**Proteome of Methylobacterium extorquens PA1 grown on agar plates of defined MMMG medium (rows 1–332 of 1996)**

Methylobacterium extorquens PA1 is a methylotrophic colonizer of plant leaves that can use methanol for growth. These cells were grown on agar plates of a defined minimal medium, designated MMMG, as a laboratory reference for bacteria recovered from Arabidopsis leaves.

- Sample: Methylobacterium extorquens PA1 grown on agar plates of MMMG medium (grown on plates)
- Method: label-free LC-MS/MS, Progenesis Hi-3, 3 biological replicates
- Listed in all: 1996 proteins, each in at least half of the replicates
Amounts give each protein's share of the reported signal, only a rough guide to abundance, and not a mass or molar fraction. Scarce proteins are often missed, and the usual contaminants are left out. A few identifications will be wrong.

gene_or_accession	description	share (%)
WP_003597628.1	CoA ester lyase	2.3
WP_012253362.1	serine--glyoxylate aminotransferase	2.3
WP_012252835.1	cyclic nucleotide-binding protein	2
WP_003597539.1	50S ribosomal protein L7/L12	1.5
WP_003597665.1	ATP synthase subunit beta	1.2
WP_012254299.1	cold-shock protein	0.99
WP_003601364.1	acetyl-CoA acetyltransferase	0.96
WP_003597961.1	hypothetical protein	0.93
WP_012253645.1	50S ribosomal protein L2	0.88
WP_003599336.1	S-adenosylmethionine synthase	0.83
WP_003598898.1	cold-shock protein	0.82
WP_012255287.1	methanol oxidation system protein MoxJ	0.81
WP_003597107.1	50S ribosomal protein L29	0.81
WP_003597667.1	ATP synthase subunit alpha	0.8
WP_012252139.1	sulfonate ABC transporter substrate-binding protein	0.78
WP_004446858.1	30S ribosomal protein S9	0.78
WP_012253842.1	trigger factor	0.76
WP_003597108.1	30S ribosomal protein S17	0.75
WP_003599086.1	cold-shock protein	0.75
WP_003606448.1	adenosylhomocysteinase	0.7
WP_012254673.1	aldehyde dehydrogenase	0.7
WP_003597138.1	30S ribosomal protein S8	0.69
WP_003601128.1	serine hydroxymethyltransferase	0.69
WP_003598033.1	30S ribosomal protein S2	0.66
WP_003600675.1	30S ribosomal protein S1	0.64
WP_004446280.1	50S ribosomal protein L9	0.64
WP_003603692.1	50S ribosomal protein L19	0.63
WP_015952336.1	cytochrome c-L	0.62
WP_004447768.1	30S ribosomal protein S7	0.62
WP_012253653.1	50S ribosomal protein L6	0.62
WP_012254708.1	beta-ketoacyl-ACP reductase	0.6
WP_012253364.1	bifunctional protein MdtA	0.6
WP_012253652.1	30S ribosomal protein S5	0.58
WP_012255637.1	peptidyl-prolyl cis-trans isomerase	0.58
WP_003603800.1	molecular chaperone GroES	0.57
WP_012253150.1	electron transfer flavoprotein subunit beta	0.53
WP_012254978.1	30S ribosomal protein S21	0.51
WP_003597105.1	50S ribosomal protein L16	0.5
WP_003606492.1	transcriptional regulator	0.49
WP_003600250.1	MucR family transcriptional regulator	0.48
WP_003598297.1	30S ribosomal protein S20	0.48
WP_012252841.1	cold-shock protein	0.48
WP_003597120.1	30S ribosomal protein S13	0.48
WP_004447767.1	elongation factor G	0.47
WP_003597092.1	50S ribosomal protein L4	0.47
WP_004447775.1	30S ribosomal protein S12	0.46
WP_003597508.1	50S ribosomal protein L11	0.46
WP_003603696.1	30S ribosomal protein S4	0.46
WP_012255117.1	30S ribosomal protein S6	0.46
WP_012255279.1	MxaD protein	0.45
WP_003597142.1	50S ribosomal protein L5	0.44
WP_003597094.1	50S ribosomal protein L23	0.43
WP_003597114.1	DNA-directed RNA polymerase subunit alpha	0.43
WP_003597143.1	50S ribosomal protein L24	0.41
WP_003598034.1	elongation factor Ts	0.41
WP_003597133.1	50S ribosomal protein L18	0.41
WP_003597102.1	30S ribosomal protein S3	0.41
WP_012253650.1	50S ribosomal protein L15	0.4
WP_003604770.1	hypothetical protein	0.38
WP_003601188.1	protein-export chaperone SecB	0.37
WP_003597538.1	50S ribosomal protein L10	0.37
WP_012253651.1	50S ribosomal protein L30	0.37
WP_003597118.1	30S ribosomal protein S11	0.37
WP_003597663.1	F0F1 ATP synthase subunit epsilon	0.36
WP_003602933.1	50S ribosomal protein L31	0.36
WP_003597269.1	ketol-acid reductoisomerase	0.36
WP_003597632.1	malate--CoA ligase subunit alpha	0.35
WP_012252099.1	crotonyl-CoA carboxylase/reductase	0.34
WP_012253966.1	phasin	0.34
WP_003597100.1	50S ribosomal protein L22	0.34
WP_003600710.1	alkyl hydroperoxide reductase	0.34
WP_003597551.1	polyribonucleotide nucleotidyltransferase	0.34
WP_003597509.1	50S ribosomal protein L1	0.33
WP_012253365.1	methenyltetrahydrofolate cyclohydrolase	0.32
WP_012253654.1	50S ribosomal protein L14	0.31
WP_003603089.1	50S ribosomal protein L27	0.31
WP_003601547.1	30S ribosomal protein S16	0.31
WP_012253149.1	electron transfer flavoprotein subunit beta	0.3
WP_012254639.1	invasion protein	0.3
WP_012254567.1	superoxide dismutase	0.29
WP_003599321.1	50S ribosomal protein L28	0.29
WP_003600395.1	ATP-dependent Clp protease proteolytic subunit	0.28
WP_012253634.1	tautomerase	0.28
WP_012255743.1	serine peptidase	0.27
WP_003603560.1	thiol reductase thioredoxin	0.27
WP_012253363.1	glycerate dehydrogenase	0.27
WP_003602180.1	sulfate transporter subunit	0.26
WP_003597553.1	30S ribosomal protein S15	0.26
WP_003600727.1	hypothetical protein	0.26
WP_003597098.1	30S ribosomal protein S19	0.26
WP_012254222.1	ABC transporter substrate-binding protein	0.25
WP_042508890.1	acetyl-CoA carboxylase	0.25
WP_012254444.1	aldehyde-activating protein	0.25
WP_012252836.1	cysteine desulfurase	0.25
WP_003597540.1	DNA-directed RNA polymerase subunit beta	0.25
WP_003601348.1	hypothetical protein	0.25
WP_012253693.1	single-stranded DNA-binding protein	0.24
WP_012253580.1	aspartate aminotransferase	0.24
WP_003600520.1	type I glutamate--ammonia ligase	0.24
WP_012252094.1	methylmalonyl-CoA carboxyltransferase	0.23
WP_012252703.1	hypothetical protein	0.23
WP_012255172.1	DNA-directed RNA polymerase subunit beta'	0.23
WP_015824133.1	peptidase M4	0.22
WP_012255490.1	helicase	0.22
WP_003606527.1	CoA ester lyase	0.21
WP_012253676.1	phasin	0.21
WP_003597301.1	hypothetical protein	0.21
WP_003606859.1	catalase	0.2
WP_004446860.1	50S ribosomal protein L13	0.2
WP_012253227.1	succinate--CoA ligase subunit beta	0.2
WP_003602604.1	GTP-binding protein	0.2
WP_012255389.1	hypothetical protein	0.2
WP_012253635.1	CoA ester lyase	0.2
WP_012253342.1	hypothetical protein	0.2
WP_012254534.1	cytochrome b561	0.19
WP_003602245.1	peptidylprolyl isomerase	0.18
WP_003602670.1	50S ribosomal protein L35	0.18
WP_004446294.1	30S ribosomal protein S18	0.18
WP_012254875.1	ribonuclease	0.18
WP_012253681.1	acyl-CoA dehydrogenase	0.17
WP_003605905.1	porin	0.17
WP_012254020.1	ethyl tert-butyl ether degradation protein EthD	0.17
WP_012254114.1	hydroxypyruvate reductase	0.17
WP_012253753.1	catalase	0.16
WP_003599890.1	malate dehydrogenase	0.16
WP_003603148.1	hypothetical protein	0.16
WP_003601035.1	monothiol glutaredoxin, Grx4 family	0.16
WP_012254663.1	hypothetical protein	0.16
WP_012254980.1	hypothetical protein	0.16
WP_012253821.1	dTDP-glucose 4,6-dehydratase	0.16
WP_012252591.1	hypothetical protein	0.16
WP_012253228.1	succinate--CoA ligase subunit alpha	0.15
WP_042508714.1	hypothetical protein	0.15
WP_003602581.1	50S ribosomal protein L33	0.15
WP_012254075.1	aspartate-semialdehyde dehydrogenase	0.15
WP_012255555.1	MucR family transcriptional regulator	0.15
WP_003601903.1	aldehyde-activating protein	0.15
WP_003598707.1	peptidase S41	0.15
WP_003604433.1	bacterioferritin	0.14
WP_003598036.1	inorganic pyrophosphatase	0.14
WP_003605380.1	cystathionine beta-lyase	0.14
WP_012253799.1	hypothetical protein	0.14
WP_012255545.1	MucR family transcriptional regulator	0.14
WP_012255329.1	hypothetical protein	0.14
WP_003603091.1	50S ribosomal protein L21	0.13
WP_015821049.1	RNA polymerase sigma factor RpoD	0.13
WP_012252890.1	flagellar protein	0.13
WP_012252649.1	hypothetical protein	0.13
WP_003602243.1	carbohydrate kinase	0.12
WP_003603414.1	DNA recombination/repair protein RecA	0.12
WP_012254508.1	cobaltochelatase subunit CobS	0.12
WP_003597654.1	hypothetical protein	0.12
WP_015822994.1	hypothetical protein	0.12
WP_003603561.1	glucose dehydrogenase	0.12
WP_004446364.1	ABC transporter ATP-binding protein	0.12
WP_003602600.1	septum site-determining protein MinD	0.12
WP_012252762.1	acetyl-CoA carboxylase, biotin carboxyl carrier protein	0.12
WP_003600393.1	endopeptidase La	0.12
WP_012255148.1	Fe-S cluster assembly protein SufD	0.12
WP_012254073.1	transcription termination/antitermination protein NusA	0.12
WP_015821633.1	murein transglycosylase	0.12
WP_012253214.1	translation initiation factor IF-3	0.11
WP_012254042.1	class II fumarate hydratase	0.11
WP_003601296.1	membrane protein	0.11
WP_003598264.1	acetolactate synthase small subunit	0.11
WP_003606302.1	hypothetical protein	0.11
WP_012253655.1	hypothetical protein	0.11
WP_012252211.1	beta-ketoacyl-[acyl-carrier-protein] synthase I	0.11
WP_012254122.1	NAD(P) transhydrogenase subunit alpha	0.11
WP_012253093.1	peptidyl-prolyl cis-trans isomerase	0.11
WP_012254464.1	ATP synthase subunit b 1	0.11
WP_003599935.1	cysteine synthase A	0.11
WP_003598177.1	MBL fold metallo-hydrolase	0.11
WP_012752098.1	phosphoribosylaminoimidazolesuccinocarboxamide synthase	0.11
WP_003598054.1	ribosome recycling factor	0.1
WP_012253385.1	formyltransferase/hydrolase complex Fhc subunit B	0.1
WP_003600394.1	ATP-dependent Clp protease ATP-binding subunit ClpX	0.1
WP_003602879.1	DNA-directed RNA polymerase subunit omega	0.1
WP_003604163.1	hypothetical protein	0.1
WP_012252135.1	peroxiredoxin	0.1
WP_003597343.1	O-acetylhomoserine aminocarboxypropyltransferase	0.1
WP_003600827.1	dihydropyrimidine dehydrogenase subunit A	0.1
WP_042508697.1	hypothetical protein	0.1
WP_003597503.1	transcription termination/antitermination protein NusG	0.099
WP_012252423.1	aminotransferase	0.098
WP_003598031.1	acyl CoA:acetate/3-ketoacid CoA transferase	0.097
WP_012255635.1	peptidyl-prolyl cis-trans isomerase	0.097
WP_012253951.1	ubiquinol-cytochrome c reductase iron-sulfur subunit	0.096
WP_012253207.1	phosphomethylpyrimidine synthase ThiC	0.096
WP_012252140.1	nucleotide exchange factor GrpE	0.095
WP_012255415.1	1-deoxy-D-xylulose-5-phosphate synthase	0.095
WP_042508825.1	sulfite reductase subunit alpha	0.095
WP_003598207.1	transcription elongation factor GreA	0.095
WP_003602509.1	IMP dehydrogenase	0.092
WP_041357436.1	adenylosuccinate synthetase	0.092
WP_012254537.1	glutamate synthase	0.092
WP_012253952.1	cytochrome c	0.091
WP_012255586.1	MexE family multidrug efflux RND transporter periplasmic adaptor subunit	0.091
WP_012255501.1	formate dehydrogenase subunit alpha	0.091
WP_003606413.1	sulfate adenylyltransferase subunit 2	0.091
ZZ_FGCZCont0179		0.091
WP_012255049.1	isochorismatase	0.09
WP_003601712.1	hopanoid biosynthesis associated radical SAM protein HpnJ	0.09
WP_012255748.1	protein-L-isoaspartate O-methyltransferase	0.089
WP_015952093.1	aldo/keto reductase	0.089
WP_012254599.1	molecular chaperone GroEL	0.089
WP_012253211.1	Tat pathway signal protein	0.088
WP_012255716.1	preprotein translocase subunit SecG	0.086
WP_012253816.1	methylmalonyl-CoA mutase	0.085
WP_003600714.1	4-hydroxy-3-methylbut-2-enyl diphosphate reductase	0.085
WP_012253743.1	peroxiredoxin	0.084
WP_012255580.1	transketolase	0.084
WP_012252101.1	protein meaA	0.084
WP_012251831.1	DNA polymerase III subunit beta	0.084
WP_012255828.1	methylmalonyl-CoA mutase	0.083
WP_003600463.1	translation initiation factor IF-1	0.083
WP_003602914.1	fructose-1,6-bisphosphate aldolase	0.083
WP_012254096.1	signal recognition particle-docking protein FtsY	0.082
WP_003597325.1	geranylgeranyl pyrophosphate synthase	0.082
WP_003598206.1	carbamoyl phosphate synthase large subunit	0.082
WP_003600521.1	glutamine synthetase	0.081
WP_004446854.1	transporter	0.081
WP_012253157.1	hypothetical protein	0.079
WP_012252330.1	beta-ketoacyl-ACP reductase	0.079
WP_012255550.1	XRE family transcriptional regulator	0.079
WP_012253135.1	carbonate dehydratase	0.078
WP_012254743.1	universal stress protein A	0.078
WP_012254476.1	4-hydroxy-tetrahydrodipicolinate synthase	0.077
WP_004446924.1	cytochrome c oxidase subunit I	0.076
WP_012752496.1	transcription termination factor Rho	0.076
WP_012254846.1	fasciclin	0.076
WP_012253384.1	formylmethanofuran dehydrogenase subunit A	0.076
WP_042508873.1	pyruvate dehydrogenase complex E1 component subunit beta	0.076
WP_004446455.1	NAD synthetase	0.076
WP_003599984.1	beta-ketoacyl-[acyl-carrier-protein] synthase II	0.075
WP_003600201.1	RNA polymerase-binding protein DksA	0.074
WP_012252755.1	NADH-quinone oxidoreductase subunit E	0.074
WP_012254925.1	UDP-glucose 4-epimerase	0.074
WP_012254017.1	aconitate hydratase	0.073
WP_012255891.1	acetolactate synthase 3 large subunit	0.073
WP_003605903.1	hypothetical protein	0.071
WP_003604638.1	hypothetical protein	0.07
WP_003604530.1	inositol monophosphatase	0.07
WP_003602030.1	aspartyl-tRNA amidotransferase subunit B	0.07
WP_042508992.1	aspartate--tRNA ligase	0.068
WP_012254036.1	protease modulator HflK	0.068
WP_012254086.1	trehalose synthase	0.068
WP_003604006.1	beta-hydroxydecanoyl-ACP dehydratase	0.068
WP_012251839.1	phosphoribosylformylglycinamidine synthase II	0.067
WP_003599068.1	hypothetical protein	0.067
WP_012253986.1	branched-chain amino acid aminotransferase	0.067
WP_012253094.1	preprotein translocase subunit SecA	0.067
WP_003604694.1	(2Fe-2S) ferredoxin	0.067
WP_012255147.1	Fe-S cluster assembly protein SufB	0.067
WP_012252215.1	hypothetical protein	0.066
WP_012254544.1	UTP--glucose-1-phosphate uridylyltransferase	0.066
WP_012253630.1	AMP-dependent synthetase	0.066
WP_012253383.1	formylmethanofuran dehydrogenase subunit C	0.066
WP_003604009.1	D-glycerate dehydrogenase	0.065
WP_012254825.1	succinate dehydrogenase flavoprotein subunit	0.065
WP_012253936.1	3-isopropylmalate dehydrogenase	0.065
WP_012254707.1	polyhydroxyalkanoate synthesis repressor PhaR	0.064
WP_012253366.1	phosphoenolpyruvate carboxylase	0.064
WP_012255775.1	hypothetical protein	0.064
WP_003603897.1	citrate (Si)-synthase	0.064
WP_012252650.1	urease accessory protein UreE	0.063
WP_003598176.1	methylmalonyl-CoA epimerase	0.063
WP_012253700.1	hypothetical protein	0.063
WP_012253137.1	histidine phosphotransferase	0.062
WP_003600046.1	hypothetical protein	0.062
WP_003601088.1	4-hydroxy-3-methylbut-2-en-1-yl diphosphate synthase	0.062
WP_012255500.1	formate dehydrogenase subunit beta	0.062
WP_012253953.1	5'-methylthioadenosine phosphorylase	0.062
WP_012254696.1	amidinotransferase	0.061
WP_012252473.1	heme biosynthesis protein HemY	0.061
WP_012252596.1	hypothetical protein	0.061
WP_003604931.1	DSBA oxidoreductase	0.06
WP_012252731.1	antibiotic biosynthesis monooxygenase	0.06
WP_012252660.1	aspartate kinase	0.06
WP_012255090.1	quinone oxidoreductase	0.06
WP_012253231.1	dihydrolipoyl dehydrogenase	0.059
WP_012254516.1	3-hydroxyacyl-CoA dehydrogenase	0.059
WP_012254279.1	cell division protein FtsZ	0.059
WP_012253505.1	homoserine dehydrogenase	0.059
WP_012254264.1	GMP synthetase	0.059
WP_012254894.1	UDP-glucose 6-dehydrogenase	0.058
WP_003604474.1	argininosuccinate synthase	0.058
WP_012255763.1	phosphate ABC transporter substrate-binding protein PstS	0.057
WP_003599099.1	glutamine--fructose-6-phosphate aminotransferase	0.057
WP_012255806.1	membrane protein	0.057
WP_003601214.1	3-hydroxybutyryl-CoA dehydrogenase	0.057
WP_012253702.1	membrane protein	0.057
WP_012255150.1	DEAD/DEAH box helicase	0.056
WP_012255360.1	electron transfer flavoprotein-ubiquinone oxidoreductase	0.056
WP_012252363.1	phosphoribosylformylglycinamidine synthase subunit PurS	0.056
WP_003604672.1	DNA gyrase subunit A	0.056
WP_012255581.1	phosoglucose isomerase	0.056
WP_003600601.1	ribosome silencing factor RsfS	0.055
WP_003599589.1	malic protein NAD-binding	0.055
WP_003598614.1	oxidoreductase	0.054
WP_012253766.1	hypothetical protein	0.054
WP_012253230.1	dihydrolipoamide succinyltransferase	0.054
WP_003605713.1	delta-aminolevulinic acid dehydratase	0.054
WP_012252120.1	bifunctional ornithine acetyltransferase/N-acetylglutamate synthase	0.054
WP_012253218.1	phenylalanine--tRNA ligase subunit beta	0.054
WP_003606693.1	energy-dependent translational throttle protein EttA	0.053
WP_003600212.1	hypothetical protein	0.053
WP_012252699.1	3-beta-hydroxy-Delta(5)-steroid dehydrogenase	0.053
WP_012254144.1	pyruvate dehydrogenase complex dihydrolipoamide acetyltransferase	0.053
WP_004446489.1	hypothetical protein	0.053
WP_012255056.1	RNA-binding protein S4	0.053
WP_004446355.1	alpha/beta hydrolase	0.053
WP_012253701.1	co-chaperone YbbN	0.053
WP_003597543.1	hypothetical protein	0.053
WP_012252104.1	tryptophan--tRNA ligase	0.052
WP_012255783.1	phosphatidylserine decarboxylase	0.052
WP_012254199.1	tungsten ABC transporter substrate-binding protein	0.052
WP_012252479.1	molecular chaperone GroEL	0.052
WP_003599933.1	heat-shock protein	0.051
WP_012254973.1	TetR family transcriptional regulator	0.051
WP_015952163.1	hypothetical protein	0.051
WP_012255720.1	peptidyl-prolyl cis-trans isomerase	0.051
WP_012252329.1	malonyl CoA-acyl carrier protein transacylase	0.051
WP_003604011.1	two-component system response regulator	0.051
WP_012252109.1	hypothetical protein	0.051
WP_012254477.1	NYN domain-containing protein	0.05
WP_003602995.1	adenylosuccinate lyase	0.05
WP_012255285.1		0.05
WP_012254281.1	hypothetical protein	0.049
WP_012254694.1	glutathione S-transferase	0.049
WP_012254847.1	chloroperoxidase	0.049
WP_003600217.1	hypothetical protein	0.049

The top of the list reflects methylotrophic metabolism. It includes serine–glyoxylate aminotransferase and a CoA ester lyase of the serine cycle, together with MoxJ, MxaD and cytochrome c-L from the calcium-dependent methanol oxidation system. Ribosomal proteins, ATP synthase subunits and several cold-shock proteins also rank highly.